Mgarp (Protein MGARP), Mus musculus

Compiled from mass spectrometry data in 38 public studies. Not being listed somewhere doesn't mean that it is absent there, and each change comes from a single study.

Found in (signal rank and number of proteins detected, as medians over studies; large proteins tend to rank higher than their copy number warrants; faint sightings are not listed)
* rod photoreceptors [no. 240 of 1100 (1 study)]
* retina [no. 520 of 3800 (14 studies, middle half 350 to 760)]
* cone photoreceptors [no. 290 of 1100 (1 study)]
* lens fiber cells [no. 520 of 2300 (1 study)]
* cornea [no. 350 of 1000 (2 studies, 140 to 560)]
* lens [no. 780 of 3100 (2 studies, 470 to 1100)]
* ovary [no. 1600 of 6900 (2 studies, 680 to 2500)]
* neural retina [no. 1600 of 5300 (1 study)]
* cortex [no. 2400 of 6700 (1 study)]
* Y1 cells [no. 1700 of 3400 (1 study)]
* testis [no. 2700 of 7200 (5 studies, 1600 to 4300)]
* ML-1 cells [no. 2800 of 7000 (1 study)]
* CD8+ T cells [no. 4000 of 7700 (1 study)]
* lymph node T cells [no. 4600 of 7000 (1 study)]

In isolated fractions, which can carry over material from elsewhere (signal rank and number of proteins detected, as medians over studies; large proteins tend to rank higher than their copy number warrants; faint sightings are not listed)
* retina photoreceptor segments, photoreceptor segments [no. 94 of 3000 (1 study)]
* retina outer nuclear layer, outer nuclear layer [no. 290 of 3200 (1 study)]
* retina, membranes [no. 790 of 4200 (1 study)]

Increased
* TLR9 ligand added vs none, in wild-type B cells stimulated with anti-IgM and anti-CD40 — splenic CD23+ B cells from mice, purified and stimulated in vitro — 2.3× (n=4)
* TLR9 ligand added vs none, in Rock1 knockout B cells stimulated with anti-IgM and anti-CD40 — splenic CD23+ B cells from mice, purified and stimulated in vitro — 3.2× (n=4)
* D-alpha-hydroxybutyrate vs control — activated CD8+ T cells isolated from spleen and lymph nodes of mice — quantified only in DAHB (n=3)
* postnatal day 1 vs embryonic day 15.5, wild type — whole lenses of postnatal day 1 C57BL/6J mice vs whole lenses of embryonic day 15.5 C57BL/6J mice — 1.7× (n=3)
* human aromatase overexpression (AROM+) vs wild type — testis of 11-month-old male mice — 4.9× (n=3)

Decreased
* CD3/CD28 activation for 24 h vs non-stimulated, empty vector — primary CD4+ T cells from mice transduced with an empty vector — 1.5× (n=4)
* CD3/CD28 activation for 48 h vs non-stimulated, empty vector — primary CD4+ T cells from mice transduced with an empty vector — 2.6× (n=4)
* cyclopiazonic acid (36 h) vs untreated — cranial motor neurons induced from mouse embryonic stem cells — 2.2× (n=2)

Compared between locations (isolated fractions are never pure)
* outer nuclear layer vs photoreceptor segments, in control mice — Mus musculus — 3.9× lower (n=6)